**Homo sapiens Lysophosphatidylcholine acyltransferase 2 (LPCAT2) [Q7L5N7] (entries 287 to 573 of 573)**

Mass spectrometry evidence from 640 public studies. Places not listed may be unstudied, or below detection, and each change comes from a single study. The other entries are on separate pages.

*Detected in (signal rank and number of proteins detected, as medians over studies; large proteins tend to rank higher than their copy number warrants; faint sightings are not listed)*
KYSE-270 cells; no. 3600 of 8300 (1 study)
SK-N-SH cells (Homo sapiens with Japanese encephalitis virus); no. 2200 of 3200 (1 study)
SK-N-BE(2)-C cells; no. 2700 of 4700 (1 study)
Mast97 cells; no. 3700 of 8700 (1 study)
LM2 cells; no. 3400 of 7400 (1 study)
cancer cell lines; no. 3200 of 6600 (1 study)
NCI-H1568 cells; no. 3400 of 7200 (1 study)
SK-N-SH cells; no. 2300 of 3300 (1 study)
SiHa cells (Homo sapiens with Human papillomavirus type 16); no. 2500 of 3900 (1 study)
SW620 cells; no. 3500 of 7900 (1 study)
kidney; no. 2500 of 3800 (4 studies, 780 to 3600)
SUM159PT cells; no. 3000 of 5600 (3 studies, 2900 to 3300)
HFFF-TERT fibroblasts (Homo sapiens with Human betaherpesvirus 5); no. 3300 of 7000 (2 studies, 2700 to 4000)
K562 cells; no. 3500 of 7500 (8 studies, middle half 2800 to 4000)
HFFF2 cells; no. 3300 of 6700 (1 study)
pancreatic cancer cells; no. 3200 of 6300 (1 study)
gastric cancer cell lines; no. 3500 of 7500 (1 study)
MDA-MB-231 cells; no. 3300 of 6600 (11 studies, middle half 2600 to 3500)
bone marrow mesenchymal stromal cells; no. 2800 of 4800 (2 studies, 2500 to 3100)
HSMM-C3 cells; no. 2600 of 4100 (1 study)
endometrium; no. 2500 of 4000 (1 study)
iPSC-derived astrocytes; no. 3400 of 6900 (3 studies, 2300 to 3900)
MEG-01 cells; no. 3500 of 7300 (2 studies, 2400 to 4500)
skeletal muscle; no. 2900 of 5100 (1 study)
oral squamous cell carcinoma; no. 2800 of 4600 (1 study)
OPM-2 cells; no. 3700 of 8100 (1 study)
GP2d cells; no. 3200 of 6200 (1 study)
ileum; no. 2400 of 3500 (1 study)
mesenchymal stem cells; no. 2900 of 5100 (4 studies, 1500 to 4900)
midbrain organoids; no. 3300 of 6300 (1 study)
Jurkat cells; no. 3600 of 7500 (3 studies, 2300 to 4000)
HEK293T cells; no. 3500 of 7000 (17 studies, middle half 3100 to 4500)
bronchoalveolar lavage fluid; no. 2900 of 4600 (1 study)
luminal progenitor cells; no. 3200 of 5800 (1 study)
BT-549 cells; no. 3600 of 7200 (2 studies, 3200 to 4000)
HFFF2 cells (Homo sapiens with Human betaherpesvirus 5); no. 3500 of 6800 (1 study)
HFF cells infected with parasites (Toxoplasma gondii with Homo sapiens); no. 2700 of 4000 (1 study)
A549 cells; no. 3700 of 7400 (14 studies, middle half 3600 to 3800)
pericytes (Homo sapiens with Human immunodeficiency virus 1 with Severe acute respiratory syndrome coronavirus 2); no. 3500 of 6500 (1 study)
cerebral organoids; no. 3800 of 7700 (2 studies, 3300 to 4300)
PEO1 cells; no. 3500 of 6300 (1 study)
OKF6/TERT1 cells; no. 2800 of 4100 (1 study)
jejunal enterocytes; no. 3500 of 6200 (1 study)
HCT116 cells; no. 3700 of 7200 (13 studies, middle half 3400 to 4000)
heart left ventricle; no. 3600 of 6800 (2 studies)
pericytes (Homo sapiens with Severe acute respiratory syndrome coronavirus 2); no. 3600 of 6500 (1 study)
BJ-5ta cells; no. 3600 of 6400 (1 study)
skull bone marrow; no. 2900 of 4300 (1 study)
A549-ACE2 cells; no. 3600 of 6300 (1 study)
A549 cells (Homo sapiens with Human adenovirus C serotype 5); no. 3400 of 5600 (1 study)
IMR-90 cells; no. 3900 of 7500 (1 study)
SK-BR-3 cells; no. 3400 of 5600 (1 study)
heart; no. 2900 of 4200 (1 study)
substantia nigra; no. 3300 of 5200 (1 study)
MDA-MB-231-LM2 cells; no. 3400 of 5600 (1 study)
OECM-1 cells; no. 3700 of 6700 (1 study)
SK-OV-3 cells; no. 3200 of 4800 (1 study)
T cells; no. 3400 of 5400 (1 study)
aortic smooth muscle cells; no. 3400 of 5300 (1 study)
MM6 cells; no. 3600 of 5900 (1 study)
kidney tubulointerstitium; no. 3800 of 6800 (1 study)
AC16 cells; no. 3800 of 6500 (2 studies, 3100 to 4400)
white matter; no. 3900 of 6900 (1 study)
cultured breast cell line; no. 3900 of 6900 (1 study)
embryoid bodies; no. 4000 of 7200 (1 study)
T-REx-293 cells; no. 4500 of 8900 (1 study)
HEK293 cells; no. 4100 of 7100 (28 studies, middle half 3300 to 4400)
hepatocytes; no. 3500 of 5100 (1 study)
Calu-3 cells; no. 4200 of 7400 (1 study)
kidney cortex; no. 3900 of 6200 (1 study)
A-498 cells; no. 4300 of 7400 (1 study)
interventricular septum; no. 3700 of 5400 (1 study)
exocrine pancreas; no. 3800 of 5800 (2 studies, 3100 to 4600)
GAMG cells; no. 4200 of 7000 (2 studies, 3400 to 5000)
induced pluripotent stem cells; no. 4300 of 7200 (1 study)
SU.86.86 cells; no. 4600 of 7900 (1 study)
iPSC-derived dopaminergic neurons; no. 4800 of 8800 (1 study)
DKFZ-BT66 cells; no. 3900 of 5700 (1 study)
osteosarcoma cells; no. 4400 of 7100 (1 study)
NCI-H1975 cells; no. 4600 of 7900 (1 study)
myocardium; no. 4000 of 6000 (1 study)
MIA PaCa-2 cells; no. 4800 of 8600 (1 study)
MCF-7 cells; no. 4600 of 7800 (5 studies, 3900 to 5700)
H441 cells; no. 4600 of 7600 (1 study)
MFM223 and MDA-MB-231 cells; no. 4500 of 6900 (1 study)
lentoid bodies; no. 5100 of 8700 (1 study)
Huh7 cells; no. 5000 of 8200 (3 studies, 2000 to 7100)
HFFF-TERT fibroblasts (Homo sapiens with human cytomegalovirus); no. 4700 of 7300 (1 study)
OVCAR-3 cells; no. 5200 of 8700 (2 studies, 4600 to 5800)
MCF7 and T47D cells; no. 4800 of 7400 (1 study)
1321N1 cells; no. 5900 of 11000 (1 study)
BLM cells; no. 5000 of 7700 (1 study)
A549-hACE2 cells; no. 4600 of 6700 (1 study)
QBI-293 cells; no. 4700 of 7000 (1 study)
A549-hACE2 cells (Homo sapiens with Severe acute respiratory syndrome coronavirus 2); no. 4700 of 6700 (1 study)
giant cell tumor of bone cells; no. 4800 of 7000 (1 study)
MAST109 cells; no. 5400 of 8700 (1 study)
medulloblastoma; no. 5300 of 8200 (1 study)
medulloblastoma tumor; no. 5400 of 8300 (1 study)
prefrontal cortex; no. 5500 of 8500 (1 study)
embryonic stem cells; no. 5900 of 9000 (1 study)
HEK293 Flp-In cells; no. 5800 of 8400 (1 study)
iPSC-derived cardiomyocytes; no. 6100 of 8800 (2 studies, 4500 to 7700)

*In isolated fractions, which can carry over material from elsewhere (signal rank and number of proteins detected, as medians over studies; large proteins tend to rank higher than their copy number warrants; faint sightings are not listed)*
THP-1 macrophages, lipid droplets; no. 48 of 1600 (1 study)
ARPE-19 cells, late endosomes; no. 120 of 2400 (1 study)
SUM159PT cells, lipid droplets; no. 110 of 620 (1 study)
Caco-2 cells, membranes; no. 240 of 2600 (1 study)
HEK293T cells, REEP5-positive ER membrane vesicles; no. 290 of 3700 (1 study)
ARPE-19 cells, early endosomes; no. 350 of 2600 (1 study)
iPSC-derived motor neurons, synaptosomes; no. 540 of 3300 (1 study)
HEK293T cells, SEC61b-positive ER membrane vesicles; no. 470 of 1700 (1 study)
umbilical vein endothelial cells, mitochondria (Homo sapiens with Acinetobacter baumannii); no. 590 of 2600 (1 study)
lung adenocarcinoma cell lines, membranes; no. 560 of 2200 (1 study)
SK-N-BE(2)-C cells, plasma membrane; no. 850 of 4900 (1 study)
MDS-L cells, nucleus; no. 620 of 2400 (1 study)
PNT2 cells, membranes; no. 710 of 3000 (1 study)
HEK293 cells, mitochondria; no. 1100 of 7000 (2 studies, 750 to 1500)
SH-SY5Y cells, plasma membrane; no. 940 of 4600 (1 study)
umbilical vein endothelial cells, mitochondria; no. 800 of 2900 (1 study)
metastatic melanoma tissue, extracellular vesicles; no. 1300 of 6000 (1 study)
glioblastoma cells, mitochondria-associated membranes; no. 1700 of 7500 (1 study)
HEK293T cells, microsomes; no. 1500 of 6400 (1 study)
NB-EBC1 cells, plasma membrane; no. 1400 of 5000 (1 study)
A549 cells, late endosomes (Homo sapiens with Influenza A virus); no. 1900 of 7200 (1 study)
fibroblasts, organelles; no. 1800 of 6700 (1 study)
fibroblasts, organelles (Homo sapiens with Murine respirovirus); no. 1900 of 6700 (1 study)
A549 cells, early endosomes (Homo sapiens with Influenza A virus); no. 2100 of 7400 (1 study)
engineered vascular tissue, soluble extract; no. 2400 of 8100 (1 study)

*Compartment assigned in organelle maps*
endoplasmic reticulum; Flp-In 293 cells, MRC-5 cells, HEK293 cells, SGBS adipocytes, THP-1 cells, iNeurons, CFBE41o- cells, A549 cells

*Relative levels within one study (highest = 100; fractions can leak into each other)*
skin cancer cell lines 100, large intestine cancer cell lines 96, pancreas cancer cell lines 76, esophagus cancer cell lines 74, down to soft tissue cancer cell lines 11
HCC1954 cells 100, HCC70 cells 96, HCC1937 cells 92, HCC1569 cells 51, down to MCF7 cells 28
HCC38 cells 100, BT-20 cells 81, SUM149PT cells 63, HCC1143 cells 59, down to CAL-51 cells 21
MDA-MB-468 cells 100, SUM185PE cells 67, HCC1937 cells 64, MDA-MB-231 cells 45, down to HCC2157 cells 24
Kupffer cells 100, hepatic stellate cells 24, liver sinusoidal endothelial cells 5, hepatocytes 2
foreskin fibroblasts 100, embryoid bodies 35, induced pluripotent stem cells 29
HT-29 cells 100, RKO cells 20, induced pluripotent stem cells 9
foreskin fibroblasts 100, embryoid bodies 39, embryonic stem cells 31
foreskin fibroblasts 100, embryoid bodies 78, embryonic stem cells 40
SKM-1 cells 100, HL-60 cells 96, PLB-985 cells 70, OCI-AML5 cells 66, down to MM6 cells 7
COG-LL-355h cells 100, Kasumi-10 cells 68, P30-OHKUBO cells 49, MOLT-16 cells 48, down to COG-LL-394h cells 3
KYSE-270 cells 100, SU.86.86 cells 50
Caco-2 cells membranes 100, PNT2 cells membranes 36, SK-BR-3 cells membranes 18
iPSC-derived endothelial cells 100, HUVEC 73, induced pluripotent stem cells 6
CAL-33 cells 100, HEK293T cells 39, Jurkat cells 13
stromal vascular fraction 100
RPE1 cells 100, HCT116 cells 11, HEK293T cells 11, U2OS cells 3
SNU-182 cells 100, SNU-387 cells 89, HepG2 cells 77, PH5CH hepatocytes 65, down to HLF cells 6
SK-MEL-147 cells 100, SK-MEL-2 cells 69, K562 cells 33, A431 cells 31, down to NCI-H2030 cells 10
PANC-1 cells 100, SW1990 cells 84, Panc 10.05 cells 58, HPAC cells 47
SNU-182 cells 100, SNU-387 cells 89, HepG2 cells 77, PH5CM-LTb1 cells 66, down to HLF cells 6
astrocytes 100, GIN31 cells 20
astrocytes membranes 100, GIN31 cells membranes 26
NOMO-1 cells 100, K562 cells 39
fractions of HEK293T cells: REEP5-positive ER membrane vesicles 100, microsomes 15, whole 7
fractions of HEK293T cells: SEC61b-positive ER membrane vesicles 100, microsomes 20, whole 9
fractions of MDA-MB-231 cells: blebbisomes 100, large extracellular vesicles 70, motile vesicles 53, small extracellular vesicles 34

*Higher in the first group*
CR-1-31-B (10 nM, 36 h) vs DMSO — human A375 melanoma cells — 1.8x (n=4)
perihilar cholangiocarcinoma vs intrahepatic cholangiocarcinoma on normal liver — fresh-frozen tumour tissue from patients with liver or bile duct cancers — 2.3x (n=5)
colon tumour vs non-tumour mucosa — extracellular vesicles isolated from the interstitium of human colon tissue — 1.7x (n=10)
colorectal adenocarcinoma vs matched benign colonic mucosa — colorectal adenocarcinoma tissue of colorectal cancer patients vs colonic mucosa of colorectal cancer patients — 1.5x (n=15)
embryoid body differentiation vs undifferentiated stem cells — embryoid bodies differentiated from human HS980 embryonic stem cells vs human HS980 embryonic stem cells — 1.9x (n=3)
neoplastic parenchyma vs histologically healthy acinar parenchyma — microdissected parenchymal regions of pancreas from pancreatic ductal adenocarcinoma patients — 2x (n=9)
5 µM FRB44 vs untreated — patient-derived GNS166 glioma stem cells cultured as adherent neural stem cell cultures — 2.3x (n=4)
5 µM FRB56 vs untreated — patient-derived GNS166 glioma stem cells cultured as adherent neural stem cell cultures — 1.8x (n=4)
SMARCA4 knockdown vs control — human HDMB03 Group 3 medulloblastoma cells — 2.1x (n=4)
MRPS27 knockout vs wild type — human HEK293 cells — 1.9x (n=4)
14 days on 2D polystyrene vs day 0 — CD34-positive hematopoietic stem cells from mobilized peripheral blood of healthy donors, expanded in vitro — 2.4x (n=4)
14 days on 3D PDMS scaffolds vs day 0 — CD34-positive hematopoietic stem cells from mobilized peripheral blood of healthy donors, expanded in vitro — 2.4x (n=4)
sodium butyrate plus IL-5 (5 days) vs undifferentiated — human HL-60 clone 15 cells — 1.5x (n=4)
Torin2 (24 h) vs DMSO — human HMC3 microglial cells — 2.2x (n=3)
ionizing radiation-induced senescence vs proliferating cells — human hTERT RPE-1 retinal pigment epithelial cells — 2.1x (n=4)
replicative senescent vs proliferative, both ATP-supplemented — NP-40-soluble fraction of human IMR90 lung fibroblasts — 1.5x (n=4)
Inflachromene (5 days) vs untreated — proliferative early-passage human IMR90 lung fibroblasts — 1.8x (n=3)
replicative senescence vs proliferative — human IMR90 lung fibroblasts — 1.5x (n=4)
Ngn2-induced neurons (18 days) vs hiPSCs — human hiPSC-derived Ngn2-induced neurons vs human hiPSCs — 20x (n=2)
day 14 of neuronal induction vs undifferentiated iPSCs — human iPSC-derived cells carrying doxycycline-inducible NGN2, cultured feeder-free — 1.8x (n=3)
iPSC-derived endothelial cells (day 21) vs undifferentiated iPSCs — human iPSC-derived endothelial cells vs human induced pluripotent stem cells — 18x (n=3)
day 17 of differentiation vs day 0 — human induced pluripotent stem cells differentiated into keratinocytes in culture — 8.1x (n=5)
activation for 6 h vs unstimulated — human Jurkat T cells — 2.5x (n=3)
activation for 18 h vs unstimulated — human Jurkat T cells — 1.8x (n=3)
chronic BRAF-inhibitor resistant vs parental, both DMSO-treated — human K029A melanoma cells — 3.6x (n=3)
ATP6V1E1 knockdown vs non-targeting control — lysosomes isolated by Lyso-IP from human K562 CRISPRi cells (total lysosomal extract) — 1.4x (n=3)
PUM2 siRNA vs non-targeting siRNA — human KGN granulosa tumor cells — 1.5x (n=3)
palbociclib (7 days) vs DMSO, in serum-containing medium — human MDA-MB-231 breast cancer cells — 1.5x (n=2)
M1 polarization (LPS + IFN-gamma) vs M2 polarization (IL-4 + IL-13) — in vitro polarized macrophages derived from blood monocytes of healthy donors — 1.8x (n=3)
wheldone (1 µM, 24 h) vs DMSO — human OV81.2 ovarian cancer cells — 5x (n=3)
PRLX-93936 (500 nM, 10 h) vs DMSO — human PANC-1 pancreatic cancer cells — 1.5x (n=3)
500 nM brequinar (7 days) vs DMSO — human PaTu-8902 pancreatic cancer cells — 1.4x (n=3)
5 uM brequinar (7 days) vs DMSO — human PaTu-8902 pancreatic cancer cells — 1.4x (n=3)
5 uM brequinar (24 h) vs DMSO — human PaTu-8988T pancreatic cancer cells — 1.4x (n=3)
doxycycline-induced EWSR1-FLI1 knockdown vs untreated — human RD-ES Ewing sarcoma cells with doxycycline-inducible EWSR1-FLI1 shRNA — 1.8x (n=3)
retinoic acid (7 days) vs vehicle — human SH-SY5Y neuroblastoma cells — 11x (n=3)
retinoic acid in 10% FBS for 6 days vs undifferentiated — human SH-SY5Y neuroblastoma cells — 5.1x (n=3)
retinoic acid then retinoic acid plus TPA in 10% FBS for 6 days vs undifferentiated — human SH-SY5Y neuroblastoma cells — 5.9x (n=3)
retinoic acid in 3% FBS for 6 days vs undifferentiated — human SH-SY5Y neuroblastoma cells — 3.2x (n=3)
retinoic acid then retinoic acid plus TPA in 3% FBS for 6 days vs undifferentiated — human SH-SY5Y neuroblastoma cells — 3.3x (n=3)
3D culture vs 2D culture — human SK-HEP-1 hepatocellular carcinoma cells — 2.3x (n=4)
2 days after wounding vs 1 day after wounding — full-thickness skin biopsies from leg wounds of healthy older adults — 2.1x (n=14)
7 days after wounding vs 1 day after wounding — full-thickness skin biopsies from leg wounds of healthy older adults — 1.4x (n=14)
500 nM decitabine vs untreated — human SKOV3-IP1 ovarian cancer cells — 1.9x (n=3)
periprosthetic joint infection vs non-infectious arthroplasty failure — sonicate fluid from arthroplasty components removed at revision surgery from people — 2.2x (n=24)
MZ1-resistant vs parental — human SUM159 breast cancer cells — 1.5x (n=4)
40 nM bis-HTE-dd-cGAMP for 18 h vs untreated — human THP-1 monocytic cells — 1.5x (n=4)
PMA-differentiated M0 macrophages vs undifferentiated THP-1 monocytes — PMA-differentiated human THP-1 macrophages vs human THP-1 cells — 1.9x (n=3)
temozolomide for 21 days vs untreated — human U251 glioblastoma cells under continuous temozolomide treatment — 2.1x (n=5)
DON vs untreated — human U937 promonocytic cells — 1.3x (n=3)
DON plus prostratin vs untreated — human U937 promonocytic cells — 1.3x (n=3)
TBXT-inhibiting DARPin D4 vs control DARPin E3_5, both with non-targeting sgRNA — human UM-Chor1 chordoma cells expressing Cas9 — 1.6x (n=3)
TBXT-inhibiting DARPin D4 vs control DARPin E3_5, both with IGFBP3 knockout — human UM-Chor1 chordoma cells expressing Cas9 — 1.6x (n=3)
aging vs control — human WI-38 fibroblast cells — 2.9x

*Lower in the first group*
22Rv1 prostate cancer cells vs benign RWPE-1 cells, both in MEM — human 22Rv1 prostate cancer cells vs human RWPE-1 benign prostate epithelial cells — quantified only in RWPE-1 MEM (n=3)
SARS-CoV-2 infection vs mock — primary human brain astrocytes cultured from healthy cortical tissue — 1.6x (n=3)
HIV-1 and SARS-CoV-2 co-infection vs mock — primary human brain astrocytes cultured from healthy cortical tissue — 1.7x (n=3)
triple-negative breast tumor vs matched adjacent non-tumor tissue — surgically resected breast tissue from patients with triple-negative breast cancer — 1.6x (n=9)
interferon gamma (600 ng/ml, 48 h) vs DMSO vehicle control — colorectal cancer patient-derived organoid cells expanded in culture — 1.9x (n=3)
p62 knockdown vs control shRNA — cultured human cancer cells carrying mutant p53 R273H — 2x (n=2)
p53 and p62 double knockdown vs control shRNA — cultured human cancer cells carrying mutant p53 R273H — 1.9x (n=2)
conversion into adipocyte-like cells vs non-converted fibroblasts — normal human dermal fibroblasts cultured in vitro — 24x (n=6)
14 days of differentiation (PBS) vs undifferentiated — human neural stem cells differentiated in culture for 14 days vs human neural stem cells in culture — 2.1x (n=3)
30 days of differentiation vs undifferentiated stem cells — human neocortex-derived neuroepithelial stem cell cultures — 11x (n=3)
60 days of differentiation vs undifferentiated stem cells — human neocortex-derived neuroepithelial stem cell cultures — 8.8x (n=3)
90 days of differentiation vs undifferentiated stem cells — human neocortex-derived neuroepithelial stem cell cultures — 14x (n=3)
120 days of differentiation vs undifferentiated stem cells — human neocortex-derived neuroepithelial stem cell cultures — 22x (n=2)
rosiglitazone vs solvent control — adipocytes differentiated in culture from stromal vascular fraction cells of human subcutaneous adipose tissue — 2.7x (n=7)
invasive carcinoma vs FOXJ1-negative epithelium — laser-microdissected epithelial cells from human fallopian tube lesions and high-grade serous carcinoma — 2.6x (n=6)
gefitinib-resistant HCC827/GR vs parental HCC827 — human HCC827 lung adenocarcinoma cells — quantified only in HCC827 parental (n=3)
E326K GCase overexpression vs empty vector — human Flp-In T-REx HEK293 cells inducibly expressing V5-FLAG-tagged GCase or empty vector — 1.7x (n=2)
L444P GCase overexpression vs empty vector — human Flp-In T-REx HEK293 cells inducibly expressing V5-FLAG-tagged GCase or empty vector — 1.7x (n=2)
NCGC-6782 (1 µM, 24 h) vs DMSO — human HT-1080 cells — 1.6x (n=4)
25 µM mitragynine (24 h) vs DMSO vehicle — human HT-29 colorectal adenocarcinoma cells — 1.7x (n=5)
iPSC 201B7 vs parental dermal fibroblasts — human induced pluripotent stem cells 201B7 vs human dermal fibroblasts HDF1388 in culture — 3.9x (n=3)
basal-out suspension culture vs Matrigel culture, both in differentiation medium for 6 days — human jejunal enteroids derived from adult stem cells — 2.4x (n=4)
apical-out suspension culture vs Matrigel culture, both in differentiation medium for 6 days — human jejunal enteroids derived from adult stem cells — 1.8x (n=4)
imatinib-resistant ImR vs parental K562, both drug-free — human K562 chronic myeloid leukemia cells and their imatinib-resistant derivative ImR — 3.2x (n=4)
LIN28A overexpression vs empty vector — human K562 cells stably transduced with a lentiviral vector — 1.5x (n=3)
hepatocellular carcinoma vs intrahepatic cholangiocarcinoma on normal liver — fresh-frozen tumour tissue from patients with liver or bile duct cancers — 2.3x (n=6)
LNCaP prostate cancer cells vs benign RWPE-1 cells, both in MEM — human LNCaP prostate cancer cells vs human RWPE-1 benign prostate epithelial cells — quantified only in RWPE-1 MEM (n=3)
long-term estrogen-deprived (LTED) vs parental, both serum-starved and unstimulated — human MCF7 breast cancer cells — quantified only in parental 0 min (n=3)
CPYPP (10 µM, 24 h) vs untreated — human MDA-MB-435 cells — 1.8x (n=2)
M2c (M-CSF, then IL-10) vs M1 (GM-CSF, then LPS and IFN-γ) — primary human monocyte-derived macrophages differentiated in vitro from blood CD14+ monocytes — 2.4x (n=4)
IGF1 supplementation vs none, day 5 of differentiation — primary human myotubes differentiated in culture from skeletal muscle myoblasts in serum-free medium — 2.2x (n=4)
IGF1 supplementation vs none, day 9 of differentiation — primary human myotubes differentiated in culture from skeletal muscle myoblasts in serum-free medium — 2.4x (n=4)
day 10 vs day 1 of differentiation, with IGF1 — primary human myotubes differentiated in culture from skeletal muscle myoblasts in serum-free medium — 1.9x (n=4)
PC3 prostate cancer cells vs benign RWPE-1 cells, both in MEM — human PC3 prostate cancer cells vs human RWPE-1 benign prostate epithelial cells — quantified only in RWPE-1 MEM (n=3)
48 h after enzymatic dissociation vs undissociated monolayer — human induced pluripotent stem cell-derived retinal pigment epithelium monolayers — 1.3x (n=3)
palbociclib alone (enlarged) vs palbociclib plus Torin1 for 6 days — human RPE1 cells arrested in G1 with palbociclib — 1.8x (n=3)
enlarged cells vs contact-inhibited cells, both in palbociclib for 6 days — human RPE1 cells arrested in G1 with palbociclib — 2.3x (n=3)
differentiated vs undifferentiated, wild type — human SH-SY5Y neuroblastoma cells — 2.6x (n=3)
SW620 vs SW480 cells — human SW620 colorectal adenocarcinoma cells vs human SW480 colorectal adenocarcinoma cells — 1.8x (n=3)

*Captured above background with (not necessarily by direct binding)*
x-alk-IAA probe with UV vs DMSO vehicle — neutravidin pull-downs of clicked probe-labeled proteins from human epithelial cancer cells — quantified only in x-alk-IAA UV (n=4)
x-alk-IAA probe with UV vs without UV — neutravidin pull-downs of clicked probe-labeled proteins from human epithelial cancer cells — 27x (n=4)
L444P GCase pull-down vs empty vector control — anti-FLAG pull-downs from human Flp-In T-REx HEK293 cells inducibly expressing V5-FLAG-tagged GCase or empty vector — 3.7x (n=2)
FICD-FLAG pull-down vs untagged FICD control — anti-FLAG pull-downs from human HEK293T cells co-expressing FICD and PLD3 — quantified only in FICD-FLAG bait (n=3)
ER-tag anti-HA IP vs control-tag IP — human HEK293T cells expressing EMC3-mScarlet epitope-tag constructs — quantified only in ER IP (n=3)
TurboID-TMEM120A vs TurboID-NES — streptavidin pull-downs from ER membrane fractions of human HEK293T cells treated with oleic acid — 6.7x (n=3)
WEL028 (1 µM, 48 h) probe pull-down vs DMSO vehicle, FES S700C knock-in — WEL028 probe streptavidin pull-downs from human HL-60 cells differentiated towards macrophages with PMA (16 nM, 48 h) — quantified only in S700C WEL028 (n=3)
anti-AMPD2 pull-down vs IgG control — pull-downs from human monocytes — quantified only in AMPD2 IP (n=3)
673A-MA probe pull-down vs DMSO no-probe control — streptavidin pull-downs from human cells with doxycycline-induced NRAS Q61R expression after 14 days of senescence induction — 12x (n=4)

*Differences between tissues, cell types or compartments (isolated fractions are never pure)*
immune-enriched vs tumor-enriched cellular neighborhood — archival FFPE triple-negative breast cancer tissue, laser-microdissected cellular neighborhoods — 4.5x higher (n=4)
isolated cerebral vessels vs bulk cortical tissue — cortical brain tissue of healthy adult humans — 2.3x higher (n=4)
cultured fibroblasts vs cultured keratinocytes — Homo sapiens — 3x lower (n=5)
epithelium overlying fibroblastic foci vs IPF alveoli — laser-capture microdissected formalin-fixed lung tissue from humans — 3.8x higher (n=11)
FOXJ1-positive vs FOXJ1-negative epithelium — laser-microdissected epithelial cells from human fallopian tube lesions and high-grade serous carcinoma — 2.3x lower (n=25)
fibroblasts vs iPSCs — Homo sapiens — 3.4x higher (n=3)
foreskin fibroblasts vs H9 embryonic stem cells — Homo sapiens — 3.2x higher (n=3)
foreskin fibroblasts vs HS980 embryonic stem cells — Homo sapiens — 2.5x higher (n=3)
immortalized HCMEC/D3 cells vs primary HBMVEC — Homo sapiens — 8.5x lower (n=3)
microsomes vs cell lysate — human HEK293T cells expressing cleavable epitope-tagged REEP5 — 1.9x higher (n=3)
microsomes vs cell lysate — human HEK293T cells expressing cleavable epitope-tagged SEC61b — 2x higher (n=3)
hepatic stellate cells vs hepatocytes — Homo sapiens — 15x higher (n=3)
HLE cells vs PH5CH hepatocytes — Homo sapiens — 5.1x lower (n=3)
HT-29 cells vs iPSCs — Homo sapiens — 11x higher (n=3)
HUVECs vs iPSCs — Homo sapiens — 13x higher (n=3)
liver sinusoidal endothelial cells vs hepatocytes — Homo sapiens — 2.8x higher (n=3)
MoVes vs small EVs — extracellular vesicles from human MDA-MB-231 breast cancer cells — 1.6x higher (n=3)
skull vs vertebra — Homo sapiens — 1.5x lower (n=15)
whole adipose tissue vs stromal vascular fraction — Homo sapiens — 3.1x lower (n=7)

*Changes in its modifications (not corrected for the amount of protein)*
S34 phosphorylation (Q7L5N7): 10% serum (10 min) vs untreated — human cardiac myocytes (HCM) in culture — 2.4x lower (n=4)
S34 phosphorylation (Q7L5N7): 10% serum (10 min) vs untreated — human DLD-1 cells — 5.9x lower (n=4)
S34 phosphorylation (Q7L5N7): overnight delay vs direct processing, both snap-frozen — mononuclear cells from acute myeloid leukemia patient blood, snap-frozen — 3.6x higher (n=2)
S34 phosphorylation (Q7L5N7): 10% serum (10 min) vs untreated — human ML-1 cells — 1.7x lower (n=4)
S34 phosphorylation (Q7L5N7): okadaic acid vs untreated — human retinal pigment epithelial cells — 1.4x higher (n=3)
S34 phosphorylation (Q7L5N7): DYRK1A(WT)-SFB overexpression vs parental — human RPE-1 retinal pigment epithelial cells — 3.1x higher (n=4)
S34 phosphorylation (Q7L5N7): kinase-dead DYRK1A(K188R)-SFB vs wild-type DYRK1A-SFB overexpression — human RPE-1 retinal pigment epithelial cells — 3.6x lower (n=4)
S530 phosphorylation (Q7L5N7): hypoxia and glucose deprivation vs normoxia and glucose-replete — human 5637 bladder cancer cells — quantified only in 5637 normoxia (n=3)
S530 phosphorylation (Q7L5N7): MRTX1257 (72 h) vs DMSO — human NCI-H358 lung cancer cells — 2.4x lower (n=4)
S539 phosphorylation (Q7L5N7): vvDD-IL2 vaccinia virus infection vs mock — human PANC-1 pancreatic carcinoma cells — 1.6x higher (n=4)